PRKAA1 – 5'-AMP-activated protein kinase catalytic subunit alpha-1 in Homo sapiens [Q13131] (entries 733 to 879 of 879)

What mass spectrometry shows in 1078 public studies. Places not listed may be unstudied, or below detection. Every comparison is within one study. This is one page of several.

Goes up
human iPSC-derived cells carrying doxycycline-inducible NGN2, cultured feeder-free; day 7 of neuronal induction vs undifferentiated iPSCs: 3× (n=3)
human iPSC-derived cells carrying doxycycline-inducible NGN2, cultured feeder-free; day 14 of neuronal induction vs undifferentiated iPSCs: 3.4× (n=3)
human iPSC-derived cardiomyocytes; day 60 vs day 5 of maturation, wild type: 11× (n=3)
human iPSC-derived cardiomyocytes; day 60 vs day 5 of maturation, cTnC D65A mutant: 6.4× (n=3)
human iPSC-derived endothelial cells vs human induced pluripotent stem cells; iPSC-derived endothelial cells (day 21) vs undifferentiated iPSCs: 7.6× (n=3)
human induced pluripotent stem cells differentiated into keratinocytes in culture; day 17 of differentiation vs day 0: 4× (n=5)
human KOLF2.1J iPSCs differentiated into neurons in culture; day 7 of neuronal differentiation vs undifferentiated iPSCs: 1.6× (n=5)
human KOLF2.1J iPSCs differentiated into neurons in culture; day 10 of neuronal differentiation vs undifferentiated iPSCs: 2.3× (n=5)
human KOLF2.1J iPSCs differentiated into neurons in culture; day 14 of neuronal differentiation vs undifferentiated iPSCs: 2.6× (n=5)
human KOLF2.1J iPSCs differentiated into neurons in culture; day 21 of neuronal differentiation vs undifferentiated iPSCs: 2.8× (n=5)
human KOLF2.1J iPSCs differentiated into neurons in culture; day 28 of neuronal differentiation vs undifferentiated iPSCs: 2.4× (n=5)
human Ff-I01 iPSCs differentiated into hepatocyte-like cells in 2D culture; day 4 of differentiation vs day 0 iPSCs: 1.7× (n=2)
human Ff-I01 iPSCs differentiated into hepatocyte-like cells in 2D culture; day 21 of differentiation vs day 0 iPSCs: 3× (n=3)
human K029A melanoma cells; chronic BRAF-inhibitor resistant vs parental, both DMSO-treated: 1.6× (n=3)
adjacent non-tumour kidney tissue from patients with chromophobe renal cell carcinoma; chromophobe renal cell carcinoma tumour vs adjacent healthy kidney tissue: 2.4× (n=10)
immortalized human KM155C25 skeletal muscle satellite cells; differentiation day 4 (96 h) vs proliferating myoblasts (day -1): 1.4× (n=3)
human LUHMES cells differentiated towards neurons in culture; day 15 of differentiation vs day 0, wild type: 2.5× (n=3)
human MCF10A cells; TGF-β1 (10 days) vs untreated: 1.4× (n=2)
human MCF7 breast cancer cells; long-term estrogen-deprived (LTED) vs parental, both serum-starved and unstimulated: 2.1× (n=3)
human MCF7 breast cancer cells; long-term estrogen-deprived (LTED) cells in their own estrogen-free medium vs parental cells in normal medium: 2× (n=3)
human MCF7 breast cancer cells; long-term estrogen deprivation vs parental regular medium: 2.2× (n=3)
human MDA-MB-231 breast cancer cells vs human MCF-10A breast epithelial cells; MDA-MB-231 triple-negative breast cancer cells vs non-tumorigenic MCF-10A cells: 2.1× (n=9)
pancreatic cells differentiated in vitro from human embryonic stem cell line HUES8; day 59 duct-like organoids vs day 13 pancreatic progenitors: 1.4× (n=3)
human PC3 prostate cancer cells vs human RWPE-1 benign prostate epithelial cells; PC3 prostate cancer cells vs benign RWPE-1 cells, both in MEM: 1.5× (n=3)
laser-microdissected cells from formalin-fixed prostate tissue of a patient with signet ring cell carcinoma; signet ring carcinoma cells vs non-cancerous epithelial cells: 1.6× (n=3)
human RPE1 cells arrested in G1 with palbociclib; palbociclib 6 days vs 2 days: 1.4× (n=3)
human SH-SY5Y neuroblastoma cells; retinoic acid in 10% FBS for 6 days vs undifferentiated: 1.5× (n=3)
human SH-SY5Y neuroblastoma cells; retinoic acid in 3% FBS for 6 days vs undifferentiated: 1.7× (n=3)
sonicate fluid from arthroplasty components removed at revision surgery from people; periprosthetic joint infection vs non-infectious arthroplasty failure: 2.4× (n=24)
human pluripotent stem cells differentiating into cerebral organoids; 8 days vs 0 min of differentiation: 1.4× (n=4)
human SUM159 breast cancer cells; MZ1-resistant vs parental: 1.6× (n=4)
chromatin fraction of human U2OS cells; H2O2 (5 min) vs untreated: 1.9× (n=4)
chromatin fraction of human U2OS cells; H2O2 (20 min) vs untreated: 2.1× (n=4)
chromatin fraction of human U2OS cells; H2O2 (60 min) vs untreated: 1.6× (n=4)
primary human umbilical vein endothelial cells (HUVEC); 1 mM glyoxal (48 h) vs untreated: 1.9× (n=4)

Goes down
human A673 Ewing sarcoma cells; 3D culture vs 2D adherent culture, control shGFP cells: 1.4× (n=3)
primary human brain astrocytes cultured from healthy cortical tissue; HIV-1 and SARS-CoV-2 co-infection vs mock: 1.4× (n=3)
primary B cells isolated from human peripheral blood and cultured; EBV infection (2 days) vs uninfected: 1.4× (n=3)
primary B cells isolated from human peripheral blood and cultured; EBV infection (4 days) vs uninfected: 1.7× (n=3)
primary B cells isolated from human peripheral blood and cultured; EBV infection (7 days) vs uninfected: 1.6× (n=3)
primary B cells isolated from human peripheral blood and cultured; EBV infection (14 days) vs uninfected: 1.5× (n=3)
primary B cells isolated from human peripheral blood and cultured; EBV infection (28 days) vs uninfected: 1.4× (n=3)
chromatin fraction of human BLaER1 cells; 24 h after induction vs uninduced, both DMSO vehicle: 1.7× (n=3)
human BT-549 breast cancer cells vs human MCF-10A breast epithelial cells; BT-549 triple-negative breast cancer cells vs non-tumorigenic MCF-10A cells: 1.7× (n=9)
FBXO31-knockout human HEK293T cells carrying Shield-1-inducible DD-FLAG-FBXO31; FBXO31 D334N vs wild-type FBXO31, both induced with Shield-1 for 12 h: 1.4× (n=3)
human HFF-1 foreskin fibroblasts; HCMV infection (72 h) vs mock, in wild-type cells: 1.7× (n=4)
human induced pluripotent stem cells 201B7 vs human dermal fibroblasts HDF1388 in culture; iPSC 201B7 vs parental dermal fibroblasts: 4.2× (n=3)
liver tissue from patients with hepatocellular carcinoma; hepatocellular carcinoma tumor vs adjacent non-tumor tissue: 2.1× (n=124)
liver tissue of hepatocellular carcinoma patients; hepatocellular carcinoma tumor vs matched adjacent non-tumor tissue: 2.3× (n=8)
formalin-fixed paraffin-embedded liver tissue from patients with hepatocellular carcinoma; lymphocyte-rich hepatocellular carcinoma vs adjacent normal tissue: 2.4× (n=13)
immune cell-depleted cell pellets (tumor, hepatocyte and stromal cells) from liver tissue of patients with hepatocellular carcinoma; hepatocellular carcinoma tumor vs adjacent non-tumorous liver: 1.7× (n=29)
RIPA-soluble protein fraction of human liver tissue; severe alcohol-related hepatitis vs healthy liver: 1.9× (n=11)
RIPA-insoluble protein fraction of human liver tissue; severe alcohol-related hepatitis vs healthy liver: 1.8× (n=11)
human LNCaP prostate cancer cells vs human RWPE-1 benign prostate epithelial cells; LNCaP prostate cancer cells vs benign RWPE-1 cells, both in MEM: 1.7× (n=3)
human PaTu-8902 pancreatic cancer cells; 500 nM brequinar (7 days) vs DMSO: 1.5× (n=3)
human PaTu-8902 pancreatic cancer cells; 5 uM brequinar (7 days) vs DMSO: 1.5× (n=3)
membrane protein fraction (Triton X-114 detergent phase) of human SHEP21N neuroblastoma cells; 50 nM IMP1088 for 18 h vs DMSO: 1.6× (n=3)
patient-derived SU-DIPGXIII diffuse midline glioma cells; FB23-2 (8 µM, 24 h) vs DMSO: quantified only in DMSO control (n=3)
human WaGa Merkel cell carcinoma cells; TA shRNA knockdown vs no knockdown, both with doxycycline for 9 days: 1.7× (n=3)

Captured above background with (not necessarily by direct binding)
streptavidin pull-downs from human 16HBE bronchial epithelial cells; CAR-BirA BioID vs control construct: 8.4× (n=4)
anti-FLAG pull-downs from human HCT116 colon cancer cells; FLAG-BAD pull-down vs empty vector pull-down: 2.6× (n=6)
streptavidin pull-downs of biotinylated proteins from human HEK293 Flp-In T-REx cells; BioID2-RPA1 pull-down vs parental cells without bait, untreated: quantified only in RPA1 untreated (n=3)
StrepTactin pull-downs from doxycycline-induced human HEK 293 cells overexpressing a Strep-HA-tagged bait; SLC4A2 pull-down vs GFP alone: quantified only in SLC4A2 (n=2)
StrepTactin pull-downs from doxycycline-induced human HEK 293 cells overexpressing a Strep-HA-tagged bait; SLC4A4 pull-down vs GFP alone: quantified only in SLC4A4 (n=2)
Strep affinity pull-downs from human HEK293T cells; TwinStrep-AMPK alpha1 pull-down vs vector control pull-down: 390× (n=3)
XO44 probe pull-downs from human HEK293T cells; XO44 probe pull-down vs no-probe control: quantified only in Probe only (n=2)
XO44 kinase-probe pull-downs from human HEK293T cells; XO44 probe vs no probe: 4.3× (n=2)
anti-FLAG pull-downs from human HEK293T cells expressing dCas9 and a CXCR4-targeting gRNA; MCP-HSF1-BEL1 pull-down vs unfused MCP pull-down: quantified only in HSF1-BEL1 (n=4)
anti-FLAG pull-downs from human HKE3 colon cancer cells; FLAG-BAD pull-down vs empty vector pull-down: 9.4× (n=6)
anti-HA pull-downs from human HT29 colorectal cancer cells with doxycycline-induced transgene; POU5F1B-HA pull-down vs GFP control: 2.2× (n=3)
probe-labelled proteins enriched by NeutrAvidin pull-down from human Jurkat cells; probe XO44 (2 µM, 1 h) vs DMSO: 2.5× (n=3)
probe-labelled proteins enriched by NeutrAvidin pull-down from human Jurkat cells; probe 5a (2 µM, 1 h) vs DMSO: 2.1× (n=3)
probe-labelled proteins enriched by NeutrAvidin pull-down from human Jurkat cells; probe 5c (2 µM, 1 h) vs DMSO: 2.3× (n=3)
probe-labelled proteins enriched by NeutrAvidin pull-down from human Jurkat cells; probe 5e (2 µM, 1 h) vs DMSO: 2.6× (n=3)
pull-downs from human monocytes; anti-AMPD2 pull-down vs IgG control: quantified only in AMPD2 IP (n=3)
XO44 probe pull-downs from human MV4-11 cells; XO44 probe vs no-probe vehicle: 70× (n=2)
XO44 probe pull-downs from human MV4-11 cells; XO44 probe vs no probe: quantified only in Probe only (n=2)
XO44 probe pull-downs from human MV4-11 cells; 1 µM XO44 probe vs no probe (DMSO only): 88× (n=2)
streptavidin pull-downs from human SH-SY5Y cells stably expressing myc-APEX2-CCNF; APEX2-CCNF biotinylation with biotin-phenol vs without biotin-phenol: quantified only in with biotin-phenol (n=3)

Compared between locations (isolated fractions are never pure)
Homo sapiens; primary adipocytes vs stromal vascular fraction: 1.6× higher (n=7)
Homo sapiens; blood outgrowth endothelial cells vs umbilical vein endothelial cells, both untreated: 1.8× higher (n=3)
archival FFPE triple-negative breast cancer tissue, laser-microdissected cellular neighborhoods; immune-enriched vs tumor-enriched cellular neighborhood: 2× higher (n=4)
Homo sapiens CD4+ T cells; nucleus vs cytosol, resting cells: 3.2× lower (n=3)
Homo sapiens CD4+ T cells; membrane/organelle fraction vs cytosol, resting cells: 2.2× lower (n=3)
Homo sapiens; embryonic stem cells vs foreskin fibroblasts: 3.2× lower (n=3)
Homo sapiens; fibroblasts vs iPSCs: 3.3× higher (n=3)
Homo sapiens; foreskin fibroblasts vs H9 embryonic stem cells: 2.6× higher (n=3)
Homo sapiens; foreskin fibroblasts vs HS980 embryonic stem cells: 2.4× higher (n=3)
Homo sapiens foreskin fibroblasts; nuclear vs cytoplasmic fraction, mock-infected: 5.9× lower (n=3)
Homo sapiens HEK293F cells; nuclear fraction vs cytoplasmic fraction: 1.7× lower (n=4)
Homo sapiens; hepatic stellate cells vs hepatocytes: 4.1× lower (n=3)
Homo sapiens; HT-29 cells vs iPSCs: 2.7× higher (n=3)
Homo sapiens; HUVECs vs iPSCs: 5.9× higher (n=3)
extracellular vesicles from conditioned medium of human Jurkat cells; 30,000 g pellet vs 10,000 g pellet: 1.6× higher (n=3)
extracellular vesicles from conditioned medium of human Jurkat cells; 100,000 g pellet vs 10,000 g pellet: 2.2× higher (n=3)
Homo sapiens; liver sinusoidal endothelial cells vs hepatocytes: 5.5× lower (n=3)
human neural stem cells; nucleus vs whole cell input: 1.7× lower (n=4)
human neural stem cells; nucleus vs cytosol: 2.1× lower (n=4)
Homo sapiens; RKO cells vs iPSCs: 1.9× higher (n=3)
Homo sapiens trophectoderm stem cells; extracellular vesicles vs whole cell lysate: 2.8× higher (n=6)

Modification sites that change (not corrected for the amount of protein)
S172 and/or S187 phosphorylation (Q13131): differentiated human SGBS adipocytes at day 12; 2 µM rosiglitazone vs solvent control: 2.5× lower (n=4)
S172 and/or S187 phosphorylation (Q13131): differentiated human SGBS adipocytes at day 12 vs human SGBS preadipocytes; differentiated adipocytes (solvent) vs preadipocytes: quantified only in solvent (n=4)
S184 phosphorylation (Q13131): human ML-1 cells; 10% serum (10 min) vs untreated: 50× higher (n=4)
S356 phosphorylation (Q13131): human DLD-1 cells; 10% serum (10 min) vs untreated: 290× higher (n=4)
S356 phosphorylation (Q13131): human SU-DHL-4 cells; additional 10% serum (10 min) vs untreated: 16× higher (n=4)
S356 and/or S360 phosphorylation (Q13131): differentiated human SGBS adipocytes at day 12; 2 µM rosiglitazone vs solvent control: quantified only in solvent (n=4)
S360 phosphorylation (Q13131): human DLD-1 cells; 10% serum (10 min) vs untreated: 34× lower (n=4)
S486 phosphorylation (Q13131): human retinal pigment epithelial cells; USP7 inhibitor (4 h) vs untreated: 1.7× higher (n=2)
S486 phosphorylation (Q13131): human retinal pigment epithelial cells; okadaic acid vs untreated: 3.8× higher (n=3)
S486 phosphorylation (Q13131): differentiated human SGBS adipocytes at day 12; 2 µM rosiglitazone vs solvent control: 6.6× lower (n=4)
S486 phosphorylation (Q13131): differentiated human SGBS adipocytes at day 12 vs human SGBS preadipocytes; differentiated adipocytes (solvent) vs preadipocytes: quantified only in solvent (n=4)
S486 phosphorylation (Q13131): human pluripotent stem cells differentiating into cerebral organoids; 4 days vs 0 min of differentiation: 2.1× higher (n=4)
S486 phosphorylation (Q13131): human pluripotent stem cells differentiating into cerebral organoids; 8 days vs 0 min of differentiation: 3.8× higher (n=4)
S496 phosphorylation (Q13131): human A549-ACE2 cells; SARS-CoV-2 infection (24 h) vs mock: 1.9× higher (n=3)
S496 phosphorylation (Q13131): human coronary artery endothelial cells in culture; VEGFA (15 min) vs untreated: 6.6× higher (n=4)
S496 phosphorylation (Q13131): human NCI-H358 lung cancer cells; MRTX1257 (72 h) vs DMSO: 1.3× lower (n=4)
S496 phosphorylation (Q13131): human HaCaT cells; 10% serum (10 min) vs untreated: 15× higher (n=4)
S496 phosphorylation (Q13131): human RPE1 epithelial cells; DYRK1B-SFB overexpression (doxycycline, 36 h) vs DYRK1B control line: 3× higher (n=2)
S496 phosphorylation (Q13131): human skin-derived mast cells cultured from skin; SCF (8 min) vs untreated: 5.3× higher (n=3)
S496 phosphorylation (Q13131): human pluripotent stem cells differentiating into cerebral organoids; 4 days vs 0 min of differentiation: 1.7× higher (n=4)
S496 phosphorylation (Q13131): human pluripotent stem cells differentiating into cerebral organoids; 8 days vs 0 min of differentiation: 3.6× higher (n=4)
S496 phosphorylation (Q13131): human SW837 colorectal cancer cells; MRTX1257 (24 h) vs DMSO: 1.4× lower (n=4)
S496 and/or Y500 phosphorylation (Q13131): human BL-2 Burkitt lymphoma cells; 30 min anti-IgM stimulation vs unstimulated, both with DMSO solvent: 2.2× higher (n=2)
S508 phosphorylation (Q13131): human retinal pigment epithelial cells; USP7 inhibitor (2 h) vs untreated: 1.4× lower (n=3)
S508 phosphorylation (Q13131): human retinal pigment epithelial cells; USP7 inhibitor (4 h) vs untreated: 1.6× lower (n=2)
S508 phosphorylation (Q13131): human retinal pigment epithelial cells; okadaic acid vs untreated: 1.6× higher (n=3)
S508 phosphorylation (Q13131): human pluripotent stem cells differentiating into cerebral organoids; 8 days vs 0 min of differentiation: 1.5× higher (n=4)
S508 phosphorylation (Q13131): CMAS knockout THP-1 macrophages stimulated with LPS; lipid-tethered Siglec-9 glycopolypeptide vs vehicle, both with LPS for 5 min: 1.8× higher (n=3)
S524 phosphorylation (Q13131): human OVCAR5 ovarian cancer cells; cisplatin for 24 h vs untreated, V5-CT45 cells: 2.7× higher (n=4)
S527 phosphorylation (Q13131): human OVCAR5 ovarian cancer cells; cisplatin for 24 h vs untreated, V5-CT45 cells: 2.7× higher (n=4)
S65 phosphorylation (Q13131): human BL-2 Burkitt lymphoma cells; 30 min anti-IgM stimulation vs unstimulated, both with DMSO solvent: 3.5× higher (n=2)
T183 phosphorylation (Q13131): human HaCaT cells; 10% serum (10 min) vs untreated: 49× higher (n=4)
T183 phosphorylation (Q13131): human PANC-1 pancreatic carcinoma cells; vvDD-IL2 vaccinia virus infection vs mock: 1.5× lower (n=4)
T368 phosphorylation (Q13131): differentiated human SGBS adipocytes at day 12; 2 µM rosiglitazone vs solvent control: 10× higher (n=4)
T382 phosphorylation (Q13131): human cardiac myocytes (HCM) in culture; 10% serum (10 min) vs untreated: 2.6× higher (n=4)
T482 phosphorylation (Q13131): human iPSC-derived alveolar epithelial type 2 cells carrying doxycycline-inducible KRAS G12D; doxycycline-induced KRAS G12D vs vehicle: 1.4× lower (n=4)
T482 phosphorylation (Q13131): human retinal pigment epithelial cells; USP7 inhibitor (2 h) vs untreated: 1.3× higher (n=3)
T482 phosphorylation (Q13131): human retinal pigment epithelial cells; USP7 inhibitor (4 h) vs untreated: 1.6× higher (n=2)
T482 phosphorylation (Q13131): human retinal pigment epithelial cells; okadaic acid vs untreated: 2.5× higher (n=3)
T490 phosphorylation (Q13131): human retinal pigment epithelial cells; USP7 inhibitor (4 h) vs untreated: 1.5× higher (n=2)
T490 phosphorylation (Q13131): human retinal pigment epithelial cells; okadaic acid vs untreated: 3.3× higher (n=3)
T490 phosphorylation (Q13131): differentiated human SGBS adipocytes at day 12; 2 µM rosiglitazone vs solvent control: 2.2× lower (n=4)
T490 phosphorylation (Q13131): differentiated human SGBS adipocytes at day 12 vs human SGBS preadipocytes; differentiated adipocytes (solvent) vs preadipocytes: quantified only in solvent (n=4)
T490 phosphorylation (Q13131): human skin-derived mast cells cultured from skin; SCF (8 min) vs untreated: 5.1× higher (n=3)
T490 phosphorylation (Q13131): human pluripotent stem cells differentiating into cerebral organoids; 4 days vs 0 min of differentiation: 1.5× higher (n=4)
T490 phosphorylation (Q13131): human pluripotent stem cells differentiating into cerebral organoids; 8 days vs 0 min of differentiation: 2.5× higher (n=4)
Y190 phosphorylation (Q13131): human DLD-1 cells; 10% serum (10 min) vs untreated: 6× lower (n=4)